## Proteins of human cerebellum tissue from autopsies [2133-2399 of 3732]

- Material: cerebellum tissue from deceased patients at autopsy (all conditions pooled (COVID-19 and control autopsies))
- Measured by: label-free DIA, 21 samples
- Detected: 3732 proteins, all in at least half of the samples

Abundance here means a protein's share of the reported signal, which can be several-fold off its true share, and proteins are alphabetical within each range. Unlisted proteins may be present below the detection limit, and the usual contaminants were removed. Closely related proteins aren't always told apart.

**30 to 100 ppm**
gene	protein name
SF3B1	Splicing factor 3B subunit 1

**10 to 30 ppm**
gene	description
A1BG	Alpha-1B-glycoprotein
ABI2	Abl interactor 2
ACSL1	Long-chain-fatty-acid--CoA ligase 1
ADGRL3	Adhesion G protein-coupled receptor L3
ADK	Adenosine kinase
AGAP1	Arf-GAP with GTPase, ANK repeat and PH domain-containing protein 1
AGAP2	Arf-GAP with GTPase, ANK repeat and PH domain-containing protein 2
AGPAT1	1-acyl-sn-glycerol-3-phosphate acyltransferase alpha
AIP	AH receptor-interacting protein
AKR1C3/AKR1C1	Aldo-keto reductase family 1 member C3
ALCAM	CD166 antigen
ALOX5	Polyunsaturated fatty acid 5-lipoxygenase
ANKFY1	Rabankyrin-5
ANKMY2	Ankyrin repeat and MYND domain-containing protein 2
ANXA4	Annexin A4
AP3S2	AP-3 complex subunit sigma-2
APCS	Serum amyloid P-component
APP	Amyloid-beta precursor protein
ARFGEF3	Brefeldin A-inhibited guanine nucleotide-exchange protein 3
ARL2	ADP-ribosylation factor-like protein 2
ARVCF	Splicing regulator ARVCF
ATAD3A	ATPase family AAA domain-containing protein 3A
ATCAY	Caytaxin
ATP2C1	Calcium-transporting ATPase type 2C member 1
AVL9	Late secretory pathway protein AVL9 homolog
BCS1L	Mitochondrial chaperone BCS1
BGN	Biglycan
BPHL	Serine hydrolase BPHL
BROX	BRO1 domain-containing protein BROX
BSN	Protein bassoon
C2CD2L	Phospholipid transfer protein C2CD2L
CA10	Carbonic anhydrase-related protein 10
CA14	Carbonic anhydrase 14
CAB39L	Calcium-binding protein 39-like
CAMK1D	Calcium/calmodulin-dependent protein kinase type 1D
CAMSAP2	Calmodulin-regulated spectrin-associated protein 2
CAPG	Macrophage-capping protein
CBX5	Chromobox protein homolog 5
CD14	Monocyte differentiation antigen CD14
CD44	CD44 antigen
CELF2	CUGBP Elav-like family member 2
CERK	Ceramide kinase
CFAP20	Cilia- and flagella-associated protein 20
CHD4	Chromodomain-helicase-DNA-binding protein 4
CISD2	CDGSH iron-sulfur domain-containing protein 2
CKAP4	Cytoskeleton-associated protein 4
CLIP2	CAP-Gly domain-containing linker protein 2
CNTNAP4	Contactin-associated protein-like 4
COPB1	Coatomer subunit beta
COPG1	Coatomer subunit gamma-1
COPS7A	COP9 signalosome complex subunit 7a
CPNE2	Copine-2
CRKL	Crk-like protein
CSK	Tyrosine-protein kinase CSK
CSNK1G2/CSNK1G3	Casein kinase I isoform gamma-2
CTNND2	Catenin delta-2
CUL2	Cullin-2
CYB5B	Cytochrome b5 type B
DARS2	Aspartate--tRNA ligase, mitochondrial
DCLK2	Serine/threonine-protein kinase DCLK2
DCUN1D1	DCN1-like protein 1
DDX23	Probable ATP-dependent RNA helicase DDX23
DGKZ	Diacylglycerol kinase zeta
DHX30	ATP-dependent RNA helicase DHX30
DNAJA4	DnaJ homolog subfamily A member 4
DST	Dystonin
EBP	3-beta-hydroxysteroid-Delta(8),Delta(7)-isomerase
EGFR	Epidermal growth factor receptor
EIF3I	Eukaryotic translation initiation factor 3 subunit I
ELP1	Elongator complex protein 1
ERMN	Ermin
EXOC2	Exocyst complex component 2
EXOC3	Exocyst complex component 3
EXOG	Nuclease EXOG, mitochondrial
FAHD1	Oxaloacetate tautomerase FAHD1, mitochondrial
FAM210A	Protein FAM210A
FKBP3	Peptidyl-prolyl cis-trans isomerase FKBP3
FN1	Fibronectin
FSD1	Fibronectin type III and SPRY domain-containing protein 1
FXR2	RNA-binding protein FXR2
GAPVD1	GTPase-activating protein and VPS9 domain-containing protein 1
GBA2	Non-lysosomal glucosylceramidase
GDAP1L1	Ganglioside-induced differentiation-associated protein 1-like 1
GLIPR2	Golgi-associated plant pathogenesis-related protein 1
GLRX3	Glutaredoxin-3
GLYR1	Cytokine-like nuclear factor N-PAC
GMPPB	Mannose-1-phosphate guanylyltransferase catalytic subunit beta
GPC1	Glypican-1
GPX1	Glutathione peroxidase 1
GRIA3	Glutamate receptor 3
GRID2IP	Delphilin
GRK2	Beta-adrenergic receptor kinase 1
GRSF1	G-rich sequence factor 1
GSTM5	Glutathione S-transferase Mu 5
HACD2	Very-long-chain (3R)-3-hydroxyacyl-CoA dehydratase 2
HDGFL2	Hepatoma-derived growth factor-related protein 2
HDLBP	Vigilin
HEXB	Beta-hexosaminidase subunit beta
HLA-B/HLA-C	HLA class I histocompatibility antigen, B alpha chain
HMOX2	Heme oxygenase 2
HOGA1	4-hydroxy-2-oxoglutarate aldolase, mitochondrial
HVCN1	Voltage-gated hydrogen channel 1
IK	Protein Red
INSR	Insulin receptor
ISYNA1	Inositol-3-phosphate synthase 1
ITPKA	Inositol-trisphosphate 3-kinase A
KAZN	Kazrin
KCNC3	Voltage-gated potassium channel KCNC3
KCND2	A-type voltage-gated potassium channel KCND2
KCND3	A-type voltage-gated potassium channel KCND3
KCNQ2	Potassium voltage-gated channel subfamily KQT member 2
KIF1B/KIF1A	Kinesin-like protein KIF1B
KLC2	Kinesin light chain 2
L2HGDH	L-2-hydroxyglutarate dehydrogenase, mitochondrial
LAMA2	Laminin subunit alpha-2
LARS1	Leucine--tRNA ligase, cytoplasmic
LARS2	Leucine--tRNA ligase, mitochondrial
LCP1	Plastin-2
LMAN2L	VIP36-like protein
LNPK	Endoplasmic reticulum junction formation protein lunapark
LRBA/NBEA	Lipopolysaccharide-responsive and beige-like anchor protein
LZTFL1	Leucine zipper transcription factor-like protein 1
MACROD1	ADP-ribose glycohydrolase MACROD1
MAGED2	Melanoma-associated antigen D2
MAPK8/MAPK9/MAPK10	Mitogen-activated protein kinase 8
MAPK8IP3	C-Jun-amino-terminal kinase-interacting protein 3
MARK2	Serine/threonine-protein kinase MARK2
MCCC1	Methylcrotonoyl-CoA carboxylase subunit alpha, mitochondrial
MMUT	Methylmalonyl-CoA mutase, mitochondrial
MOGS	Mannosyl-oligosaccharide glucosidase
MRPL21	Large ribosomal subunit protein bL21m
MRPS28	Small ribosomal subunit protein bS1m
MTAP	S-methyl-5'-thioadenosine phosphorylase
MTMR2	Phosphatidylinositol-3,5-bisphosphate 3-phosphatase MTMR2
MTRES1	Mitochondrial transcription rescue factor 1
MTX1	Metaxin-1
MVD	Diphosphomevalonate decarboxylase
MYDGF	Myeloid-derived growth factor
NAA10	N-alpha-acetyltransferase 10
NAA15	N-alpha-acetyltransferase 15, NatA auxiliary subunit
NAPRT	Nicotinate phosphoribosyltransferase
NASP	Nuclear autoantigenic sperm protein
NBEA	Neurobeachin
NCBP1	Nuclear cap-binding protein subunit 1
NCOA5	Nuclear receptor coactivator 5
NDRG1	Protein NDRG1
NDUFAB1	Acyl carrier protein, mitochondrial
NDUFS5	NADH dehydrogenase [ubiquinone] iron-sulfur protein 5
NECTIN1	Nectin-1
NMT1	Glycylpeptide N-tetradecanoyltransferase 1
NSFL1C	NSFL1 cofactor p47
NT5DC3	5'-nucleotidase domain-containing protein 3
NUCB1	Nucleobindin-1
NUDT21	Cleavage and polyadenylation specificity factor subunit 5
NUP160	Nuclear pore complex protein Nup160
OLFM1	Noelin
OSBP	Oxysterol-binding protein 1
OSBPL2	Oxysterol-binding protein-related protein 2
PAIP1	Polyadenylate-binding protein-interacting protein 1
PAK2	Serine/threonine-protein kinase PAK 2
PAXX	Protein PAXX
PDCD6	Programmed cell death protein 6
PDPK1	3-phosphoinositide-dependent protein kinase 1
PITPNB	Phosphatidylinositol transfer protein beta isoform
PLCXD3	PI-PLC X domain-containing protein 3
PLRG1	Pleiotropic regulator 1
PMPCB	Mitochondrial-processing peptidase subunit beta
PNPO	Pyridoxine-5'-phosphate oxidase
PON2	Serum paraoxonase/arylesterase 2
PPAT	Amidophosphoribosyltransferase
PPFIA3	Liprin-alpha-3
PPM1G	Protein phosphatase 1G
PPP2R5E	Serine/threonine-protein phosphatase 2A 56 kDa regulatory subunit epsilon isoform
PRKAR1A	cAMP-dependent protein kinase type I-alpha regulatory subunit
PRODH	Proline dehydrogenase 1, mitochondrial
PRPF31	U4/U6 small nuclear ribonucleoprotein Prp31
PRPF6	Pre-mRNA-processing factor 6
PRRT1	Proline-rich transmembrane protein 1
PSMB9	Proteasome subunit beta type-9
PSMD7	26S proteasome non-ATPase regulatory subunit 7
PSME2	Proteasome activator complex subunit 2
PSPH	Phosphoserine phosphatase
PTPN23	Tyrosine-protein phosphatase non-receptor type 23
PTPRA	Receptor-type tyrosine-protein phosphatase alpha
QARS1	Glutamine--tRNA ligase
RAB13	Ras-related protein Rab-13
RAB24	Ras-related protein Rab-24
RAB2B	Ras-related protein Rab-2B
RAB3GAP1	Rab3 GTPase-activating protein catalytic subunit
RABEP1	Rab GTPase-binding effector protein 1
RABGAP1	Rab GTPase-activating protein 1
RABGGTA	Geranylgeranyl transferase type-2 subunit alpha
RABL3	Rab-like protein 3
RAF1/BRAF	RAF proto-oncogene serine/threonine-protein kinase
RALYL	RNA-binding Raly-like protein
RAP1GAP	Rap1 GTPase-activating protein 1
RBBP4/RBBP7	Histone-binding protein RBBP4
RBM17	Splicing factor 45
RGS17	Regulator of G-protein signaling 17
RGS7	Regulator of G-protein signaling 7
RHOT2	Mitochondrial Rho GTPase 2
RNPEP	Aminopeptidase B
RO60	RNA-binding protein RO60
RPL37A	Large ribosomal subunit protein eL43
RPS12	Small ribosomal subunit protein eS12
RPS24	Small ribosomal subunit protein eS24
RPS6KA5	Ribosomal protein S6 kinase alpha-5
RRAGC	Ras-related GTP-binding protein C
RRAS2	Ras-related protein R-Ras2
RRM2B	Ribonucleoside-diphosphate reductase subunit M2 B
RTCA	RNA 3'-terminal phosphate cyclase
RYR2	Ryanodine receptor 2
SARS2	Serine--tRNA ligase, mitochondrial
SDC2	Syndecan-2
SDCBP	Syntenin-1
SERPINC1	Antithrombin-III
SFXN5	Sideroflexin-5
SHMT1	Serine hydroxymethyltransferase, cytosolic
SLC27A1	Long-chain fatty acid transport protein 1
SLC30A9	Proton-coupled zinc antiporter SLC30A9, mitochondrial
SLC4A10	Sodium-driven chloride bicarbonate exchanger
SLC7A14	Solute carrier family 7 member 14
SLK	STE20-like serine/threonine-protein kinase
SLTM	SAFB-like transcription modulator
SMARCA2	SWI/SNF-related matrix-associated actin-dependent regulator of chromatin subfamily A member 2
SNX1	Sorting nexin-1
SPART	Spartin
SRP54	Signal recognition particle subunit SRP54
SRPK2	SRSF protein kinase 2
SRSF10	Serine/arginine-rich splicing factor 10
SRSF9	Serine/arginine-rich splicing factor 9
SSPN	Sarcospan
SSR4	Translocon-associated protein subunit delta
STIM1	Stromal interaction molecule 1
STRIP1	Striatin-interacting protein 1
STT3A	Dolichyl-diphosphooligosaccharide--protein glycosyltransferase subunit STT3A
STUB1	E3 ubiquitin-protein ligase CHIP
STXBP6	Syntaxin-binding protein 6
SYT3	Synaptotagmin-3
TCEAL3	Transcription elongation factor A protein-like 3
TCEAL5	Transcription elongation factor A protein-like 5
TJP1	Tight junction protein 1
TM9SF4	Transmembrane 9 superfamily member 4
TMCO1	Calcium load-activated calcium channel
TMEM70	Transmembrane protein 70, mitochondrial
TMEM97	Sigma intracellular receptor 2
TMLHE	Trimethyllysine dioxygenase, mitochondrial
TMX2	Thioredoxin-related transmembrane protein 2
TNS3	Tensin-3
TOM1	Target of Myb1 membrane trafficking protein
TOP2B	DNA topoisomerase 2-beta
TRAF3	TNF receptor-associated factor 3
TSNAX	Translin-associated protein X
TTC1	Tetratricopeptide repeat protein 1
U2SURP	U2 snRNP-associated SURP motif-containing protein
UBA5	Ubiquitin-like modifier-activating enzyme 5
UBE3C	Ubiquitin-protein ligase E3C
UBE4A	Ubiquitin conjugation factor E4 A
UBR1	E3 ubiquitin-protein ligase UBR1
UBTD2	Ubiquitin domain-containing protein 2
UBTF	Nucleolar transcription factor 1
UGGT1	UDP-glucose:glycoprotein glucosyltransferase 1
VPS11	Vacuolar protein sorting-associated protein 11 homolog
VPS13A	Intermembrane lipid transfer protein VPS13A
VPS4A	Vacuolar protein sorting-associated protein 4A
VTN	Vitronectin